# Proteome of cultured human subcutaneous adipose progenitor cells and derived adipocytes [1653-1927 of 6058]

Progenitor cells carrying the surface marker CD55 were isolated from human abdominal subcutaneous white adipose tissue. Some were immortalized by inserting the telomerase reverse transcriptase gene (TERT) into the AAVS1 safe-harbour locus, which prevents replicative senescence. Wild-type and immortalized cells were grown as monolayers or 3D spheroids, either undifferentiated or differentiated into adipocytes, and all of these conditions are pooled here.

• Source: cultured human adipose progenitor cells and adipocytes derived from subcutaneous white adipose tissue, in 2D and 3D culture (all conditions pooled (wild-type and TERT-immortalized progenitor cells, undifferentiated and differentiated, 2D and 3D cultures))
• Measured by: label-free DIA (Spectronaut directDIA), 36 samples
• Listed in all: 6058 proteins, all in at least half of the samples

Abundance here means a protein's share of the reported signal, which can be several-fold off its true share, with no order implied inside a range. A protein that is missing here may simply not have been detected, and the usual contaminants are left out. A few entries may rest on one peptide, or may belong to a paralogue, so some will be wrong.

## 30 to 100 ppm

| symbol | name |
| --- | --- |
| AASS | Alpha-aminoadipic semialdehyde synthase, mitochondrial |
| ABCB6 | ATP-binding cassette sub-family B member 6 |
| ABCB7 | Iron-sulfur clusters transporter ABCB7, mitochondrial |
| ACAD11 | Acyl-CoA dehydrogenase family member 11 |
| ACSF3 | Malonate--CoA ligase ACSF3, mitochondrial |
| ADD1 | Alpha-adducin |
| AKT2 | RAC-beta serine/threonine-protein kinase |
| ALDH5A1 | Succinate-semialdehyde dehydrogenase, mitochondrial |
| AMPD2 | AMP deaminase 2 |
| AP1G1 | AP-1 complex subunit gamma-1 |
| AP3B1 | AP-3 complex subunit beta-1 |
| AP3D1 | AP-3 complex subunit delta-1 |
| APBB1IP | Amyloid beta A4 precursor protein-binding family B member 1-interacting protein |
| AQP7 | Aquaporin-7 |
| ARF6 | ADP-ribosylation factor 6 |
| ARL2 | ADP-ribosylation factor-like protein 2 |
| ATP13A1 | Endoplasmic reticulum transmembrane helix translocase |
| ATP5F1E/ATP5F1EP2 | ATP synthase F(1) complex subunit epsilon, mitochondrial |
| BAG6 | Large proline-rich protein BAG6 |
| BBC3 | Bcl-2-binding component 3, isoforms 1/2 |
| BCKDHB | 2-oxoisovalerate dehydrogenase subunit beta, mitochondrial |
| BCKDK | Branched-chain alpha-ketoacid dehydrogenase kinase |
| BET1 | BET1 homolog |
| BIN1 | Myc box-dependent-interacting protein 1 |
| BOLA2 | BolA-like protein 2 |
| BYSL | Bystin |
| CACNA2D1 | Voltage-dependent calcium channel subunit alpha-2/delta-1 |
| CAPN1 | Calpain-1 catalytic subunit |
| CAPRIN1 | Caprin-1 |
| CARM1 | Histone-arginine methyltransferase CARM1 |
| CCDC83 | Coiled-coil domain-containing protein 83 |
| CD248 | Endosialin |
| CDC37 | Hsp90 co-chaperone Cdc37 |
| CDH2 | Cadherin-2 |
| CERT1 | Ceramide transfer protein |
| CHMP4B | Charged multivesicular body protein 4b |
| CIAPIN1 | Anamorsin |
| CLCN7 | H(+)/Cl(-) exchange transporter 7 |
| CLINT1 | Clathrin interactor 1 |
| CLMP | CXADR-like membrane protein |
| CLPTM1 | Putative lipid scramblase CLPTM1 |
| CLPTM1L | Lipid scramblase CLPTM1L |
| CMC2 | COX assembly mitochondrial protein 2 homolog |
| CNN3 | Calponin-3 |
| COL16A1 | Collagen alpha-1(XVI) chain |
| COL1A2 | Collagen alpha-2(I) chain |
| COMMD2 | COMM domain-containing protein 2 |
| COPZ1 | Coatomer subunit zeta-1 |
| COQ6 | Ubiquinone biosynthesis monooxygenase COQ6, mitochondrial |
| COQ8A | Atypical kinase COQ8A, mitochondrial |
| CPSF1 | Cleavage and polyadenylation specificity factor subunit 1 |
| CRELD1 | Protein disulfide isomerase CRELD1 |
| CSNK1E | Casein kinase I isoform epsilon |
| CSPG4 | Chondroitin sulfate proteoglycan 4 |
| CTNNA1 | Catenin alpha-1 |
| CTPS1 | CTP synthase 1 |
| CUL3 | Cullin-3 |
| DAP3 | Small ribosomal subunit protein mS29 |
| DCPS | m7GpppX diphosphatase |
| DDRGK1 | DDRGK domain-containing protein 1 |
| DDX46 | Probable ATP-dependent RNA helicase DDX46 |
| DDX6 | Probable ATP-dependent RNA helicase DDX6 |
| DNAJC13 | DnaJ homolog subfamily C member 13 |
| DNPEP | Aspartyl aminopeptidase |
| DPM3 | Dolichol-phosphate mannosyltransferase subunit 3 |
| DYNC1LI2 | Cytoplasmic dynein 1 light intermediate chain 2 |
| ECE1 | Endothelin-converting enzyme 1 |
| EDF1 | Endothelial differentiation-related factor 1 |
| EEA1 | Early endosome antigen 1 |
| EEF1E1 | Eukaryotic translation elongation factor 1 epsilon-1 |
| EIF2B2 | Translation initiation factor eIF2B subunit beta |
| EIF3K | Eukaryotic translation initiation factor 3 subunit K |
| EIF4A2 | Eukaryotic initiation factor 4A-II |
| EIF5 | Eukaryotic translation initiation factor 5 |
| ELAC2 | Zinc phosphodiesterase ELAC protein 2 |
| ELMOD2 | ELMO domain-containing protein 2 |
| EMC2 | ER membrane protein complex subunit 2 |
| EMC8 | ER membrane protein complex subunit 8 |
| ENDOD1 | Endonuclease domain-containing 1 protein |
| ENOPH1 | Enolase-phosphatase E1 |
| ENSG00000111780 | Glutamyl-tRNA(Gln) amidotransferase subunit C, mitochondrial |
| ENSG00000257390 | DnaJ homolog subfamily C member 14 |
| ERRFI1 | ERBB receptor feedback inhibitor 1 |
| EXOG | Nuclease EXOG, mitochondrial |
| EXOSC4 | Exosome complex component RRP41 |
| EXOSC7 | Exosome complex component RRP42 |
| EZR | Ezrin |
| FADS1 | Acyl-CoA (8-3)-desaturase |
| FAM120A | Constitutive coactivator of PPAR-gamma-like protein 1 |
| FBLN2 | Fibulin-2 |
| FKBP7 | Peptidyl-prolyl cis-trans isomerase FKBP7 |
| FLOT2 | Flotillin-2 |
| FUBP3 | Far upstream element-binding protein 3 |
| G3BP2 | Ras GTPase-activating protein-binding protein 2 |
| GCLC | Glutamate--cysteine ligase catalytic subunit |
| GMPR2 | GMP reductase 2 |
| GNAI2 | Guanine nucleotide-binding protein G(i) subunit alpha-2 |
| GNAI3 | Guanine nucleotide-binding protein G(i) subunit alpha-3 |
| GNG2 | Guanine nucleotide-binding protein G(I)/G(S)/G(O) subunit gamma-2 |
| GNPDA2 | Glucosamine-6-phosphate deaminase 2 |
| GOSR2 | Isoform of O14653, Golgi SNAP receptor complex member 2 |
| GPC1 | Glypican-1 |
| GPX8 | Probable glutathione peroxidase 8 |
| GSTT2/GSTT2B | Glutathione S-transferase theta-2 |
| GYG1 | Glycogenin-1 |
| GYG2 | Glycogenin-2 |
| HARS1 | Histidine--tRNA ligase, cytoplasmic |
| HDDC3 | Guanosine-3',5'-bis(diphosphate) 3'-pyrophosphohydrolase MESH1 |
| HEXA | Beta-hexosaminidase subunit alpha |
| HLA-C | HLA class I histocompatibility antigen, C alpha chain |
| HMGCS1 | Hydroxymethylglutaryl-CoA synthase, cytoplasmic |
| HNRNPUL1 | Heterogeneous nuclear ribonucleoprotein U-like protein 1 |
| HYPK | Huntingtin-interacting protein K |
| IDE | Insulin-degrading enzyme |
| IMPA1 | Inositol monophosphatase 1 |
| IPO7 | Importin-7 |
| ISCA2 | Iron-sulfur cluster assembly 2 homolog, mitochondrial |
| ISOC2 | Isochorismatase domain-containing protein 2 |
| IST1 | IST1 homolog |
| ITGA6 | Integrin alpha-6 |
| ITGB5 | Integrin beta-5 |
| KARS1 | Lysine--tRNA ligase |
| KLC1 | Kinesin light chain 1 |
| KPNA6 | Importin subunit alpha-7 |
| L3HYPDH | Trans-3-hydroxy-L-proline dehydratase |
| LAMA2 | Laminin subunit alpha-2 |
| LARP1 | La-related protein 1 |
| LSM12 | Protein LSM12 |
| LYPLA1 | Acyl-protein thioesterase 1 |
| M6PR | Cation-dependent mannose-6-phosphate receptor |
| MAP4 | Isoform of P27816, Microtubule-associated protein |
| MAPRE3 | Microtubule-associated protein RP/EB family member 3 |
| MARCHF5 | E3 ubiquitin-protein ligase MARCHF5 |
| MAT2B | Methionine adenosyltransferase 2 subunit beta |
| MAVS | Mitochondrial antiviral-signaling protein |
| METAP2 | Methionine aminopeptidase 2 |
| MGLL | Monoglyceride lipase |
| MMGT1 | ER membrane protein complex subunit 5 |
| MOV10 | Helicase MOV-10 |
| MPI | Mannose-6-phosphate isomerase |
| MRI1 | Methylthioribose-1-phosphate isomerase |
| MRPL15 | Large ribosomal subunit protein uL15m |
| MRPL19 | Large ribosomal subunit protein bL19m |
| MRPL39 | Large ribosomal subunit protein mL39 |
| MRPL43 | Large ribosomal subunit protein mL43 |
| MRPL44 | Large ribosomal subunit protein mL44 |
| MRPL45 | Large ribosomal subunit protein mL45 |
| MRPL47 | Large ribosomal subunit protein uL29m |
| MRPL51 | Large ribosomal subunit protein mL51 |
| MRPS26 | Small ribosomal subunit protein mS26 |
| MRPS27 | Small ribosomal subunit protein mS27 |
| MRPS31 | Small ribosomal subunit protein mS31 |
| MRRF | Ribosome-recycling factor, mitochondrial |
| MRTO4 | mRNA turnover protein 4 homolog |
| MT-ND4 | NADH-ubiquinone oxidoreductase chain 4 |
| MVK | Mevalonate kinase |
| MYO1D | Unconventional myosin-Id |
| MYO6 | Unconventional myosin-VI |
| NAA15 | N-alpha-acetyltransferase 15, NatA auxiliary subunit |
| NADK2 | NAD kinase 2, mitochondrial |
| NAGLU | Alpha-N-acetylglucosaminidase |
| NAPRT | Nicotinate phosphoribosyltransferase |
| NDUFA3 | NADH dehydrogenase [ubiquinone] 1 alpha subcomplex subunit 3 |
| NDUFAF3 | NADH dehydrogenase [ubiquinone] 1 alpha subcomplex assembly factor 3 |
| NDUFAF4 | NADH dehydrogenase [ubiquinone] 1 alpha subcomplex assembly factor 4 |
| NDUFC1 | NADH dehydrogenase [ubiquinone] 1 subunit C1, mitochondrial |
| NDUFS7 | NADH dehydrogenase [ubiquinone] iron-sulfur protein 7, mitochondrial |
| NEK9 | Serine/threonine-protein kinase Nek9 |
| NFS1 | Cysteine desulfurase |
| NIPSNAP3A | Protein NipSnap homolog 3A |
| NOP2 | 28S rRNA (cytosine(4447)-C(5))-methyltransferase |
| NPC2 | NPC intracellular cholesterol transporter 2 |
| NUBPL | Iron-sulfur cluster transfer protein NUBPL |
| NUCKS1 | Nuclear ubiquitous casein and cyclin-dependent kinase substrate 1 |
| NUDT19 | Acyl-coenzyme A diphosphatase NUDT19 |
| NUDT21 | Cleavage and polyadenylation specificity factor subunit 5 |
| NUP155 | Nuclear pore complex protein Nup155 |
| OSBP | Oxysterol-binding protein 1 |
| OXSR1 | Serine/threonine-protein kinase OSR1 |
| PABPN1/BCL2L2 | Polyadenylate-binding protein 2 |
| PELP1 | Proline-, glutamic acid- and leucine-rich protein 1 |
| PEX3 | Peroxisomal biogenesis factor 3 |
| PFDN5 | Prefoldin subunit 5 |
| PGAM5 | Serine/threonine-protein phosphatase PGAM5, mitochondrial |
| PGM2 | Phosphopentomutase |
| PGM3 | Phosphoacetylglucosamine mutase |
| PGP | Glycerol-3-phosphate phosphatase |
| PIGS | GPI-anchor transamidase component PIGS |
| PLBD2 | Putative phospholipase B-like 2 |
| PLD3 | 5'-3' exonuclease PLD3 |
| PNPT1 | Polyribonucleotide nucleotidyltransferase 1, mitochondrial |
| PPCS | Phosphopantothenate--cysteine ligase |
| PPM1A | Protein phosphatase 1A |
| PPM1B | Protein phosphatase 1B |
| PPP1CB | Serine/threonine-protein phosphatase PP1-beta catalytic subunit |
| PPP1R7 | Protein phosphatase 1 regulatory subunit 7 |
| PPP3CA | Protein phosphatase 3 catalytic subunit alpha |
| PRELP | Prolargin |
| PRRC2C | Protein PRRC2C |
| PSMD4 | 26S proteasome non-ATPase regulatory subunit 4 |
| PTPN1 | Tyrosine-protein phosphatase non-receptor type 1 |
| PTPN11 | Tyrosine-protein phosphatase non-receptor type 11 |
| PXDN | Peroxidasin homolog |
| RAB31 | Ras-related protein Rab-31 |
| RAP2B | Ras-related protein Rap-2b |
| RBBP4 | Histone-binding protein RBBP4 |
| REEP6 | Receptor expression-enhancing protein 6 |
| RHOT1 | Mitochondrial Rho GTPase 1 |
| RMND1 | Required for meiotic nuclear division protein 1 homolog |
| RNPEP | Aminopeptidase B |
| RPIA | Ribose-5-phosphate isomerase |
| RPL36AL | Ribosomal protein eL42-like |
| RPRD1B | Regulation of nuclear pre-mRNA domain-containing protein 1B |
| RPS23 | Small ribosomal subunit protein uS12 |
| SAE1 | SUMO-activating enzyme subunit 1 |
| SCFD1 | Sec1 family domain-containing protein 1 |
| SCFD2 | Sec1 family domain-containing protein 2 |
| SCO2 | Protein SCO2 homolog, mitochondrial |
| SEC23IP | SEC23-interacting protein |
| SF3B3 | Splicing factor 3B subunit 3 |
| SGSH | N-sulphoglucosamine sulphohydrolase |
| SLC1A5 | Neutral amino acid transporter B(0) |
| SLC38A10 | Solute carrier family 38 member 10 |
| SLTM | SAFB-like transcription modulator |
| SMIM12 | Small integral membrane protein 12 |
| SMIM20 | Small integral membrane protein 20 |
| SMS | Spermine synthase |
| SMU1 | WD40 repeat-containing protein SMU1 |
| SNRNP40 | U5 small nuclear ribonucleoprotein 40 kDa protein |
| SNRPA | U1 small nuclear ribonucleoprotein A |
| SNRPD1 | Small nuclear ribonucleoprotein Sm D1 |
| SNRPD2 | Small nuclear ribonucleoprotein Sm D2 |
| SNRPE | Small nuclear ribonucleoprotein E |
| SNX5 | Sorting nexin-5 |
| SNX6 | Sorting nexin-6 |
| SQOR | Sulfide:quinone oxidoreductase, mitochondrial |
| SRP14 | Signal recognition particle 14 kDa protein |
| SRRT | Serrate RNA effector molecule homolog |
| SRSF11 | Serine/arginine-rich splicing factor 11 |
| SRSF2 | Serine/arginine-rich splicing factor 2 |
| SSR3 | Translocon-associated protein subunit gamma |
| STX4 | Syntaxin-4 |
| SUN2 | SUN domain-containing protein 2 |
| SURF1 | Surfeit locus protein 1 |
| SYNM | Synemin |
| TAMM41 | Phosphatidate cytidylyltransferase, mitochondrial |
| TBCE | Tubulin-specific chaperone E |
| TBL2 | Transducin beta-like protein 2 |
| TBRG4 | FAST kinase domain-containing protein 4 |
| TFRC | Transferrin receptor protein 1 |
| TGM2 | Protein-glutamine gamma-glutamyltransferase 2 |
| THEM6 | Protein THEM6 |
| THYN1 | Thymocyte nuclear protein 1 |
| TIPRL | TIP41-like protein |
| TK2 | Thymidine kinase 2, mitochondrial |
| TPP2 | Tripeptidyl-peptidase 2 |
| TRIP11 | Thyroid receptor-interacting protein 11 |
| TTC9C | Tetratricopeptide repeat protein 9C |
| UAP1 | UDP-N-acetylhexosamine pyrophosphorylase |
| UBA2 | SUMO-activating enzyme subunit 2 |
| UBE2D1 | Ubiquitin-conjugating enzyme E2 D1 |
| UBE4A | Ubiquitin conjugation factor E4 A |
| UBR4 | E3 ubiquitin-protein ligase UBR4 |
| UCHL5 | Ubiquitin carboxyl-terminal hydrolase isozyme L5 |
| UFL1 | E3 UFM1-protein ligase 1 |
| UNG | Uracil-DNA glycosylase |
| VMA22 | Vacuolar ATPase assembly protein VMA22 |
| VPS45 | Vacuolar protein sorting-associated protein 45 |
| VTI1A | Vesicle transport through interaction with t-SNAREs homolog 1A |
| WASHC2A | WASH complex subunit 2A |
| WFS1 | Wolframin |
| ZFPL1 | Zinc finger protein-like 1 |
| ZMPSTE24 | CAAX prenyl protease 1 homolog |
| ZNF91 | Zinc finger protein 91 |
| ZYX | Zyxin |